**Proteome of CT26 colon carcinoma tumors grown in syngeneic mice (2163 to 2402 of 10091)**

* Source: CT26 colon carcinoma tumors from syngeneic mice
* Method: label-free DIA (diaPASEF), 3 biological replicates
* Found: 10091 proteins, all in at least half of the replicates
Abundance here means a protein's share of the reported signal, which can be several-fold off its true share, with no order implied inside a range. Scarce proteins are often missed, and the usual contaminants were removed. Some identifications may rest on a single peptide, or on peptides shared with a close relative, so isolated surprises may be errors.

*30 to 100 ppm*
Gene name	Name
Aarsd1	Alanyl-tRNA editing protein Aarsd1
Abcb1a	ATP-dependent translocase ABCB1
Abcc1	Multidrug resistance-associated protein 1
Abcc4	ATP-binding cassette sub-family C member 4
Abcd3	ATP-binding cassette sub-family D member 3
Abhd12	Lysophosphatidylserine lipase ABHD12
Acaca	Acetyl-CoA carboxylase 1
Acsl1	Long-chain-fatty-acid--CoA ligase 1
Acsl6	Long-chain-fatty-acid--CoA ligase 6
Adam10	Disintegrin and metalloproteinase domain-containing protein 10
Add3	Gamma-adducin
Adgre1	Adhesion G protein-coupled receptor E1
Agpat1	1-acyl-sn-glycerol-3-phosphate acyltransferase alpha
Akap8	A-kinase anchor protein 8
Akr7a2	Aflatoxin B1 aldehyde reductase member 2
Aldh16a1	Aldehyde dehydrogenase family 16 member A1
Alg10b	Dol-P-Glc:Glc(2)Man(9)GlcNAc(2)-PP-Dol alpha-1,2-glucosyltransferase
Alg8	Dolichyl pyrophosphate Glc1Man9GlcNAc2 alpha-1,3-glucosyltransferase
Anks1a	Ankyrin repeat and SAM domain-containing protein 1A
Ano10	Anoctamin-10
Antxr2	Anthrax toxin receptor 2
Ap1m1	AP-1 complex subunit mu-1
Arg1	Arginase-1
Arhgap10	Rho GTPase-activating protein 10
Armc1	Armadillo repeat-containing protein 1
Arsb	Arylsulfatase B
Atox1	Copper transport protein ATOX1
Atp6v1c1	V-type proton ATPase subunit C 1
Bag3	BAG family molecular chaperone regulator 3
Bcat1	Branched-chain-amino-acid aminotransferase, cytosolic
Bckdha	2-oxoisovalerate dehydrogenase subunit alpha, mitochondrial
Bcs1l	Mitochondrial chaperone BCS1
Blmh	Bleomycin hydrolase
Brix1	Ribosome biogenesis protein BRX1 homolog
Brox	BRO1 domain-containing protein BROX
C1qb	Complement C1q subcomponent subunit B
C1qc	Complement C1q subcomponent subunit C
Ca9	Carbonic anhydrase 9
Casp1	Caspase-1
Ccar2	Cell cycle and apoptosis regulator protein 2
Cd151	CD151 antigen
Cd63	CD63 antigen
Cdc42bpg	Serine/threonine-protein kinase MRCK gamma
Cdk2	Cyclin-dependent kinase 2
Cdk6	Cyclin-dependent kinase 6
Cers5	Ceramide synthase 5
Chlsn	Cholesin
Chmp1b1	Charged multivesicular body protein 1B1
Chmp1b2	Charged multivesicular body protein 1B2
Cisd3	CDGSH iron-sulfur domain-containing protein 3, mitochondrial
Ckap5	Cytoskeleton-associated protein 5
Clpb	Mitochondrial disaggregase
Clptm1l	Lipid scramblase CLPTM1L
Clybl	Citramalyl-CoA lyase, mitochondrial
Cmc2	COX assembly mitochondrial protein 2 homolog
Cmtr1	Cap-specific mRNA (nucleoside-2'-O-)-methyltransferase 1
Cops7a	COP9 signalosome complex subunit 7a
Cox20	Cytochrome c oxidase assembly protein COX20, mitochondrial
Cpsf2	Cleavage and polyadenylation specificity factor subunit 2
Cryzl1	Quinone oxidoreductase-like protein 1
Ctcf	Transcriptional repressor CTCF
Cul1	Cullin-1
Dbt	Lipoamide acyltransferase component of branched-chain alpha-keto acid dehydrogenase complex, mitochondrial
Dcakd	Dephospho-CoA kinase domain-containing protein
Dimt1	Dimethyladenosine transferase
Dis3	Exosome complex exonuclease RRP44
Dnaja4	DnaJ homolog subfamily A member 4
Dnajb4	DnaJ homolog subfamily B member 4
Dnajc7	DnaJ homolog subfamily C member 7
Dnase1l1	Deoxyribonuclease-1-like 1
Dock7	Dedicator of cytokinesis protein 7
Dpagt1	UDP-N-acetylglucosamine--dolichyl-phosphate N-acetylglucosaminephosphotransferase
Efl1	Elongation factor-like GTPase 1
Entpd1	Ectonucleoside triphosphate diphosphohydrolase 1
Eogt	EGF domain-specific O-linked N-acetylglucosamine transferase
Epb41	Protein 4.1
Epha7	Ephrin type-A receptor 7
Erbb2	Receptor tyrosine-protein kinase erbB-2
Ercc3	General transcription and DNA repair factor IIH helicase/translocase subunit XPB
Exoc4	Exocyst complex component 4
Exosc1	Exosome complex component CSL4
Exosc4	Exosome complex component RRP41
Faf1	FAS-associated factor 1
Fnbp4	Formin-binding protein 4
Foxk1	Forkhead box protein K1
Fv4	Retrovirus-related Env polyprotein from Fv-4 locus
Gatd3	Glutamine amidotransferase-like class 1 domain-containing protein 3, mitochondrial
Gcsh	Glycine cleavage system H protein, mitochondrial
Gfpt1	Glutamine--fructose-6-phosphate aminotransferase [isomerizing] 1
Gk	Glycerol kinase
Glrx	Glutaredoxin-1
Gusb	Beta-glucuronidase
H2bc1	Histone H2B type 1-A
Hax1	HCLS1-associated protein X-1
Htatip2	Protein HTATIP2
Huwe1	E3 ubiquitin-protein ligase HUWE1
Igbp1	Immunoglobulin-binding protein 1
Igf2r	Cation-independent mannose-6-phosphate receptor
Ik	Protein Red
Ilk	Scaffold protein ILK
Itih4	Inter alpha-trypsin inhibitor, heavy chain 4
Itpa	Inosine triphosphate pyrophosphatase
Itsn2	Intersectin-2
Iws1	Protein IWS1 homolog
Kiaa2013	Uncharacterized protein KIAA2013
Kpna6	Importin subunit alpha-7
Lancl1	Glutathione S-transferase LANCL1
Ldah	Lipid droplet-associated hydrolase
Lemd2	LEM domain-containing protein 2
Lgals3bp	Galectin-3-binding protein
Lgals9	Galectin-9
Lmf1	Lipase maturation factor 1
Lsm7	U6 snRNA-associated Sm-like protein LSm7
Lum	Lumican
Lyz2	Lysozyme C-2
Lzic	Protein LZIC
Man1a2	Mannosyl-oligosaccharide 1,2-alpha-mannosidase IB
Map2k1	Dual specificity mitogen-activated protein kinase kinase 1
Marcks	Myristoylated alanine-rich C-kinase substrate
Mboat7	Membrane-bound acylglycerophosphatidylinositol O-acyltransferase MBOAT7
Mccc1	Methylcrotonoyl-CoA carboxylase subunit alpha, mitochondrial
Mettl1	tRNA (guanine-N(7)-)-methyltransferase
Mrpl13	Large ribosomal subunit protein uL13m
Mrpl18	Large ribosomal subunit protein uL18m
Mrpl23	Large ribosomal subunit protein uL23m
Mrpl24	Large ribosomal subunit protein uL24m
Mrpl28	Large ribosomal subunit protein bL28m
Mrpl37	Large ribosomal subunit protein mL37
Mrpl47	Large ribosomal subunit protein uL29m
Mrps17	Small ribosomal subunit protein uS17m
Msr1	Macrophage scavenger receptor types I and II
Mycbp	c-Myc-binding protein
Myo1e	Unconventional myosin-Ie
Ncbp1	Nuclear cap-binding protein subunit 1
Ndufa5	NADH dehydrogenase [ubiquinone] 1 alpha subcomplex subunit 5
Ndufs6	NADH dehydrogenase [ubiquinone] iron-sulfur protein 6, mitochondrial
Necap2	Adaptin ear-binding coat-associated protein 2
Nefm	Neurofilament medium polypeptide
Nek7	Serine/threonine-protein kinase Nek7
Nelfb	Negative elongation factor B
Nid1	Nidogen-1
Nit2	Omega-amidase NIT2
Nmt2	Glycylpeptide N-tetradecanoyltransferase 2
Noc2l	Nucleolar complex protein 2 homolog
Nop14	Nucleolar protein 14
Nrdc	Nardilysin
Nup107	Nuclear pore complex protein Nup107
Nup37	Nucleoporin Nup37
Nup62	Nuclear pore glycoprotein p62
Oas1a	2'-5'-oligoadenylate synthase 1A
Ostf1	Osteoclast-stimulating factor 1
P03987	Ig gamma-3 chain C region
Paip1	Polyadenylate-binding protein-interacting protein 1
Pam16	Mitochondrial import inner membrane translocase subunit TIM16
Papss1	Bifunctional 3'-phosphoadenosine 5'-phosphosulfate synthase 1
Pdap1	28 kDa heat- and acid-stable phosphoprotein
Pdxk	Pyridoxal kinase
Pigt	GPI-anchor transamidase component PIGT
Pip4p2	Type 2 phosphatidylinositol 4,5-bisphosphate 4-phosphatase
Pitpnm1	Membrane-associated phosphatidylinositol transfer protein 1
Pla2g7	Platelet-activating factor acetylhydrolase
Plaa	Phospholipase A-2-activating protein
Plpbp	Pyridoxal phosphate homeostasis protein
Pnkp	Bifunctional polynucleotide phosphatase/kinase
Polr2h	DNA-directed RNA polymerases I, II, and III subunit RPABC3
Ppat	Amidophosphoribosyltransferase
Ppme1	Protein phosphatase methylesterase 1
Prkcd	Protein kinase C delta type
Prpf31	U4/U6 small nuclear ribonucleoprotein Prp31
Prps2	Ribose-phosphate pyrophosphokinase 2
Pspc1	Paraspeckle component 1
Ptgr3	Prostaglandin reductase-3
Pwp2	Periodic tryptophan protein 2 homolog
Rab23	Ras-related protein Rab-23
Rab35	Ras-related protein Rab-35
Rab3d	Ras-related protein Rab-3D
Rab3gap2	Rab3 GTPase-activating protein non-catalytic subunit
Ranbp3	Ran-binding protein 3
Rars2	Probable arginine--tRNA ligase, mitochondrial
Raver1	Ribonucleoprotein PTB-binding 1
Rbm15	RNA-binding protein 15
Rbm17	Splicing factor 45
Rfc3	Replication factor C subunit 3
Rhbdd1	Rhomboid-related protein 4
Romo1	Reactive oxygen species modulator 1
Rpl22l1	Ribosomal protein eL22-like 1
Rrm1	Ribonucleoside-diphosphate reductase large subunit
RTRAF	RNA transcription, translation and transport factor protein
Sart1	U4/U6.U5 tri-snRNP-associated protein 1
Scaf8	SR-related and CTD-associated factor 8
Sdf2l1	Stromal cell-derived factor 2-like protein 1
Selenoh	Selenoprotein H
Selenos	Selenoprotein S
Sfxn2	Sideroflexin-2
Sigmar1	Sigma non-opioid intracellular receptor 1
Sin3a	Paired amphipathic helix protein Sin3a
Slc12a9	Solute carrier family 12 member 9
Slc25a10	Mitochondrial dicarboxylate carrier
Slc25a20	Mitochondrial carnitine/acylcarnitine carrier protein
Smarcb1	SWI/SNF-related matrix-associated actin-dependent regulator of chromatin subfamily B member 1
Smarcd2	SWI/SNF-related matrix-associated actin-dependent regulator of chromatin subfamily D member 2
Snap23	Synaptosomal-associated protein 23
Snw1	SNW domain-containing protein 1
Sparc	SPARC
Sptlc1	Serine palmitoyltransferase 1
Sptlc2	Serine palmitoyltransferase 2
Srbd1	S1 RNA-binding domain-containing protein 1
Ssna1	Microtubule nucleation factor SSNA1
Stx4	Syntaxin-4
Sun1	SUN domain-containing protein 1
Supt6h	Transcription elongation factor SPT6
Swap70	Switch-associated protein 70
Tbc1d17	TBC1 domain family member 17
Thrb	Thyroid hormone receptor beta
Timm22	Mitochondrial import inner membrane translocase subunit Tim22
Timm29	Mitochondrial import inner membrane translocase subunit Tim29
Timm8b	Mitochondrial import inner membrane translocase subunit Tim8 B
Tmem11	Transmembrane protein 11, mitochondrial
Tmem126a	Transmembrane protein 126A
Tmem161a	Transmembrane protein 161A
Trmt11	tRNA (guanine(10)-N(2))-methyltransferase TRMT11
Trmt2a	tRNA (uracil-5-)-methyltransferase homolog A
Twf2	Twinfilin-2
Txnrd2	Thioredoxin reductase 2, mitochondrial
Ube2v2	Ubiquitin-conjugating enzyme E2 variant 2
Ubtf	Nucleolar transcription factor 1
Uchl3	Ubiquitin carboxyl-terminal hydrolase isozyme L3
Ugp2	UTP--glucose-1-phosphate uridylyltransferase
Uqcc2	Ubiquinol-cytochrome c reductase complex assembly factor 2
Utp15	U3 small nucleolar RNA-associated protein 15 homolog
Vamp7	Vesicle-associated membrane protein 7
Vasp	Vasodilator-stimulated phosphoprotein
Vps25	Vacuolar protein-sorting-associated protein 25
Vwa8	von Willebrand factor A domain-containing protein 8
Wdr12	Ribosome biogenesis protein WDR12
Wdr46	WD repeat-containing protein 46
Wdr77	Methylosome protein WDR77
Xab2	Pre-mRNA-splicing factor SYF1
Zbp1	Z-DNA-binding protein 1
Zc3h11a	Zinc finger CCCH domain-containing protein 11A